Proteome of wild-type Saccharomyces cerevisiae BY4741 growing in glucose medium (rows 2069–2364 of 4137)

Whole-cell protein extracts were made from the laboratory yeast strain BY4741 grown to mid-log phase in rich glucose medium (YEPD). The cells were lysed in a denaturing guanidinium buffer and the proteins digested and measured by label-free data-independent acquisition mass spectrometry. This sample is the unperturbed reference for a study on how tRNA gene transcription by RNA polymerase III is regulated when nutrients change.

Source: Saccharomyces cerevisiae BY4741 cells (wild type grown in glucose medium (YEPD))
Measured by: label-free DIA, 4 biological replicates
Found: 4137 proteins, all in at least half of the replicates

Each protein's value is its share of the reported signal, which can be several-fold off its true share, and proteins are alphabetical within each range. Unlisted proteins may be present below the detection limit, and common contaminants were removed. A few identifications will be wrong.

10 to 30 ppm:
Gene,Name
ADD66,Proteasome assembly chaperone 2
AGA2,A-agglutinin-binding subunit
AIM24,"Altered inheritance of mitochondria protein 24, mitochondrial"
ALG2,"Alpha-1,3/1,6-mannosyltransferase ALG2"
ARC40,Actin-related protein 2/3 complex subunit 1
"ARG5,6","Protein ARG5,6, mitochondrial"
ARL3,ADP-ribosylation factor-like protein 3
ARP8,Actin-like protein ARP8
ARP9,Actin-like protein ARP9
ATF1,Alcohol O-acetyltransferase 1
ATG21,Autophagy-related protein 21
AVT1,Vacuolar amino acid transporter 1
BAP2,Leu/Val/Ile amino-acid permease
BDP1,Transcription factor TFIIIB component B''
BIO2,"Biotin synthase, mitochondrial"
BOI2,BEM1-interacting protein 2
BOL3,BolA-like protein 3
BSP1,F-actin capping regulator BSP1
BUD13,Pre-mRNA-splicing factor CWC26
BUD23,18S rRNA (guanine(1575)-N(7))-methyltransferase
BUD31,Pre-mRNA-splicing factor BUD31
BUL2,Ubiquitin ligase-binding protein BUL2
CAF16,CCR4-associated factor 16
CBP3,"Protein CBP3, mitochondrial"
CBP4,Assembly factor CBP4
CCR4,CCR4-Not complex 3'-5'-exoribonuclease subunit Ccr4
CDC53,Cell division control protein 53
CEX1,Cytoplasmic export protein 1
CHD1,Chromo domain-containing protein 1
CIR2,"Probable electron transfer flavoprotein-ubiquinone oxidoreductase, mitochondrial"
CNM67,Chaotic nuclear migration protein 67
COA6,Cytochrome c oxidase assembly factor 6
COG7,Conserved oligomeric Golgi complex subunit 7
COG8,Conserved oligomeric Golgi complex subunit 8
COQ8,"Atypical kinase COQ8, mitochondrial"
CPA1,Carbamoyl phosphate synthase arginine-specific small chain
CPT1,Cholinephosphotransferase 1
CRH1,Congo red hypersensitive protein 1
CTF8,Chromosome transmission fidelity protein 8
CUZ1,CDC48-associated ubiquitin-like/zinc finger protein 1
DAD2,DASH complex subunit DAD2
DAM1,DASH complex subunit DAM1
DCS2,Inactive diphosphatase DCS2
DEP1,Transcriptional regulatory protein DEP1
DIP5,Dicarboxylic amino acid permease
DIS3,Exosome complex exonuclease DIS3
DOA1,Protein DOA1
DOM34,Protein DOM34
DUG3,Probable glutamine amidotransferase DUG3
DUO1,DASH complex subunit DUO1
DUS1,tRNA-dihydrouridine(16/17) synthase [NAD(P)(+)]
EAF3,Chromatin modification-related protein EAF3
ECM3,Protein ECM3
EFM4,Protein-lysine N-methyltransferase EFM4
EHD3,Small ribosomal subunit protein mS47
EMW1,Essential for maintenance of the cell wall protein 1
ENT4,Epsin-4
EPS1,ER-retained PMA1-suppressing protein 1
EPT1,Choline/ethanolaminephosphotransferase 1
ERG24,Delta(14)-sterol reductase ERG24
ERJ5,ER-localized J domain-containing protein 5
ERP5,Protein ERP5
EXO84,Exocyst complex component EXO84
FCY2,Purine-cytosine permease FCY2
FDC1,Ferulic acid decarboxylase 1
FMC1,"ATP synthase assembly factor FMC1, mitochondrial"
FMP27,"Protein FMP27, mitochondrial"
FMP42,Protein FMP42
FRQ1,Calcium-binding protein NCS-1
FYV7,rRNA-processing protein FYV7
FYV8,Protein FYV8
GCN3,Translation initiation factor eIF2B subunit alpha
GCR2,Glycolytic genes transcriptional activator GCR2
GCV2,"Glycine dehydrogenase (decarboxylating), mitochondrial"
GIP3,GLC7-interacting protein 3
GPA2,Guanine nucleotide-binding protein alpha-2 subunit
GPM3,Phosphoglycerate mutase 3
GRX4,Monothiol glutaredoxin-4
GTB1,Glucosidase 2 subunit beta
GYP5,GTPase-activating protein GYP5
HAA1,Transcriptional activator HAA1
HAT1,Histone acetyltransferase type B catalytic subunit
HAT2,Histone acetyltransferase type B subunit 2
HDA3,HDA1 complex subunit 3
HEM4,Uroporphyrinogen-III synthase
HNT2,Bis(5'-adenosyl)-triphosphatase
HSE1,Class E vacuolar protein-sorting machinery protein HSE1
IDS2,IME2-dependent-signaling protein
IES2,Ino eighty subunit 2
IES5,Ino eighty subunit 5
INO80,Chromatin-remodeling ATPase INO80
IWR1,RNA polymerase II nuclear localization protein IWR1
KIC1,Serine/threonine-protein kinase KIC1
KTR4,Probable mannosyltransferase KTR4
KXD1,Biogenesis of lysosome-related organelles complex 1 subunit KXD1
LDB19,Protein LDB19
LEM3,Phospholipid-transporting ATPase accessory subunit LEM3
LSM1,LSM1-LSM7 complex subunit LSM1
MAF1,Repressor of RNA polymerase III transcription MAF1
MAK11,Protein MAK11
MED6,Mediator of RNA polymerase II transcription subunit 6
MED8,Mediator of RNA polymerase II transcription subunit 8
MET12,Methylenetetrahydrofolate reductase 1
MEX67,mRNA export factor MEX67
MHP1,MAP-homologous protein 1
MHR1,Large ribosomal subunit protein mL67
MIL1,Probable lipase MIL1
MIX23,Mitochondrial intermembrane space cysteine motif-containing protein MIX23
MKT1,Post-transcriptional regulator MKT1
MNL2,Putative endoplasmic reticulum mannosidase MNL2
MNN11,"Probable alpha-1,6-mannosyltransferase MNN11"
MOT1,TATA-binding protein-associated factor MOT1
MPE1,Protein MPE1
MRP17,Small ribosomal subunit protein bS6m
MRPL15,Large ribosomal subunit protein mL57
MRPL4,Large ribosomal subunit protein uL29m
MRPL9,Large ribosomal subunit protein uL3m
MRPS5,Small ribosomal subunit protein uS5m
MSC6,"Meiotic sister-chromatid recombination protein 6, mitochondrial"
MSH6,DNA mismatch repair protein MSH6
MSK1,"Lysine--tRNA ligase, mitochondrial"
MSN5,Protein MSN5
MSO1,Protein MSO1
MXR2,Peptide methionine sulfoxide reductase 2
MYO1,Myosin-1
MZM1,"Mitochondrial zinc maintenance protein 1, mitochondrial"
NAF1,H/ACA ribonucleoprotein complex non-core subunit NAF1
NCR1,NPC intracellular sterol transporter 1-related protein 1
NDC80,Kinetochore protein NDC80
NHA1,Na(+)/H(+) antiporter
NHP10,Non-histone protein 10
NNF1,Kinetochore-associated protein NNF1
NNR2,ATP-dependent (S)-NAD(P)H-hydrate dehydratase
NPC2,Phosphatidylglycerol/phosphatidylinositol transfer protein
NSG1,Protein NSG1
NSG2,Protein NSG2
NTH1,Cytosolic neutral trehalase
NUC1,Mitochondrial nuclease
NUP157,Nucleoporin NUP157
NUP170,Nucleoporin NUP170
NUP192,Nucleoporin NUP192
NUP82,Nucleoporin NUP82
NUS1,Dehydrodolichyl diphosphate synthase complex subunit NUS1
NVJ2,Nucleus-vacuole junction protein 2
OPI1,Transcriptional repressor OPI1
OPI10,Protein OPI10
ORC3,Origin recognition complex subunit 3
ORM2,Protein ORM2
OST3,Dolichyl-diphosphooligosaccharide--protein glycosyltransferase subunit 3
PBA1,Proteasome chaperone 1
PCT1,Choline-phosphate cytidylyltransferase
PDR12,ATP-dependent permease PDR12
PHO86,Inorganic phosphate transporter PHO86
PIR1,Cell wall mannoprotein PIR1
PKC1,Protein kinase C-like 1
PLP1,Phosducin-like protein 1
PMC1,Calcium-transporting ATPase 2
POF1,Nicotinamide mononucleotide adenylyltransferase
POL2,DNA polymerase epsilon catalytic subunit A
POM34,Nucleoporin POM34
POP6,Ribonucleases P/MRP protein subunit POP6
POS5,"NADH kinase POS5, mitochondrial"
PRP19,Pre-mRNA-processing factor 19
PRP21,Pre-mRNA-splicing factor PRP21
PSH1,RING finger protein PSH1
PSP1,Protein PSP1
PTK1,Serine/threonine-protein kinase PTK1/STK1
PTM1,Membrane protein PTM1
PXL1,Paxillin-like protein 1
RAD4,DNA repair protein RAD4
RAD52,DNA repair and recombination protein RAD52
RAD6,Ubiquitin-conjugating enzyme E2 2
RAX2,Bud site selection protein RAX2
RDH54,DNA repair and recombination protein RDH54
REP1,Partitioning protein REP1
RFT1,Man(5)GlcNAc(2)-PP-dolichol translocation protein RFT1
RGD1,RHO GTPase-activating protein RGD1
RHO2,GTP-binding protein RHO2
RIB5,Riboflavin synthase
RIP1,"Cytochrome b-c1 complex subunit Rieske, mitochondrial"
RKM3,Ribosomal lysine N-methyltransferase 3
RLF2,Chromatin assembly factor 1 subunit A
RNH201,Ribonuclease H2 subunit A
RNH202,Ribonuclease H2 subunit B
RNH70,RNA exonuclease 1
RPN14,26S proteasome regulatory subunit RPN14
RRF1,"Ribosome-recycling factor, mitochondrial"
RRT14,Regulator of rDNA transcription protein 14
RSC1,Chromatin structure-remodeling complex subunit RSC1
RSC2,Chromatin structure-remodeling complex subunit RSC2
RSM10,Small ribosomal subunit protein uS10m
RSM25,Small ribosomal subunit protein mS23
RSN1,Uncharacterized protein RSN1
RTG1,Retrograde regulation protein 1
RTS1,Serine/threonine-protein phosphatase 2A 56 kDa regulatory subunit delta isoform
RTT106,Histone chaperone RTT106
RTT107,Regulator of Ty1 transposition protein 107
SAN1,Protein SAN1
SAP155,SIT4-associating protein SAP155
SAP30,Transcriptional regulatory protein SAP30
SCM4,Protein SCM4
SCW10,Probable family 17 glucosidase SCW10
SDH5,"Succinate dehydrogenase assembly factor 2, mitochondrial"
SDS3,Transcriptional regulatory protein SDS3
SEC11,Signal peptidase complex catalytic subunit SEC11
SEC12,Guanine nucleotide-exchange factor SEC12
SEC66,Translocation protein SEC66
SEN1,Helicase SEN1
SET2,"Histone-lysine N-methyltransferase, H3 lysine-36 specific"
SET3,SET domain-containing protein 3
SGF73,SAGA complex subunit SGF73
SHO1,High osmolarity signaling protein SHO1
SIM1,Probable secreted beta-glucosidase SIM1
SIP5,Protein SIP5
SIW14,Inositol diphosphatase SIW14
SKG6,Protein SKG6
SKI3,Superkiller protein 3
SKI8,Antiviral protein SKI8
SMC1,Structural maintenance of chromosomes protein 1
SMX3,Small nuclear ribonucleoprotein F
SNU23,23 kDa U4/U6.U5 small nuclear ribonucleoprotein component
SNU71,U1 small nuclear ribonucleoprotein component SNU71
SOK2,Protein SOK2
SOL4,6-phosphogluconolactonase 4
SOP4,Protein SOP4
SOV1,"Protein SOV1, mitochondrial"
SPC3,Signal peptidase complex subunit 3
SPC42,Spindle pole body component SPC42
SPE1,Ornithine decarboxylase
SPT2,Protein SPT2
SPT20,SAGA complex subunit SPT20
SRL2,Protein SRL2
SRN2,Protein SRN2
SRP102,Signal recognition particle receptor subunit beta
SSA3,Heat shock protein SSA3
STB3,Protein STB3
STP22,Suppressor protein STP22 of temperature-sensitive alpha-factor receptor and arginine permease
STT4,Phosphatidylinositol 4-kinase STT4
SWD1,COMPASS component SWD1
SWH1,Oxysterol-binding protein homolog 1
TAF5,SAGA complex/transcription factor TFIID complex subunit TAF5
THP2,THO complex subunit THP2
TLG1,t-SNARE affecting a late Golgi compartment protein 1
TOD6,Transcriptional regulatory protein TOD6
TPT1,tRNA 2'-phosphotransferase
TRI1,Protein TRI1
TRM44,tRNA (uracil-O(2)-)-methyltransferase
TRZ1,Ribonuclease Z
TSC13,Very-long-chain enoyl-CoA reductase
UBA2,Ubiquitin-activating enzyme E1-like
UBP10,Ubiquitin carboxyl-terminal hydrolase 10
UBP14,Ubiquitin carboxyl-terminal hydrolase 14
UBX5,UBX domain-containing protein 5
URK1,Uridine kinase
UTP18,U3 small nucleolar RNA-associated protein 18
UTR4,Enolase-phosphatase E1
VAM7,Vacuolar morphogenesis protein 7
VHS2,Protein VHS2
VHS3,Phosphopantothenoylcysteine decarboxylase subunit VHS3
VMS1,tRNA endonuclease VMS1
VPS5,Vacuolar protein sorting-associated protein 5
VPS51,Vacuolar protein sorting-associated protein 51
VPS71,Vacuolar protein sorting-associated protein 71
VPS75,Vacuolar protein sorting-associated protein 75
XDJ1,DnaJ protein homolog XDJ1
XKS1,Xylulose kinase
YAP1802,Clathrin coat assembly protein AP180B
YAP3,AP-1-like transcription factor YAP3
YBL029C-A,UPF0768 protein YBL029C-A
YBP1,YAP1-binding protein 1
YBR197C,Uncharacterized protein YBR197C
YCF1,Metal resistance protein YCF1
YCH1,CDC25-like phosphatase YCH1
YDL144C,Uncharacterized protein YDL144C
YDR061W,Uncharacterized ABC transporter ATP-binding protein YDR061W
YDR115W,Large ribosomal subunit protein bL34m
YER010C,4-hydroxy-4-methyl-2-oxoglutarate aldolase
YGR266W,Uncharacterized protein YGR266W
YGR283C,Putative methyltransferase YGR283C
YHR138C,Uncharacterized protein YHR138C
YIP4,Protein YIP4
YIP5,Protein YIP5
YJL133C-A,Uncharacterized protein YJL133C-A
YJR096W,Uncharacterized oxidoreductase YJR096W
YJR142W,Uncharacterized protein YJR142W
YLR126C,Putative glutamine amidotransferase YLR126C
YLR287C,Uncharacterized protein YLR287C
YLR407W,Uncharacterized protein YLR407W
YML018C,Uncharacterized vacuolar membrane protein YML018C
YML119W,Uncharacterized protein YML119W
YML131W,Uncharacterized membrane protein YML131W
YPL245W,Uncharacterized protein YPL245W
YPP1,Cargo-transport protein YPP1
YRB30,Ran-specific GTPase-activating protein 30
YTA7,ATPase histone chaperone YTA7
ZNG1,Zinc-regulated GTPase metalloprotein activator 1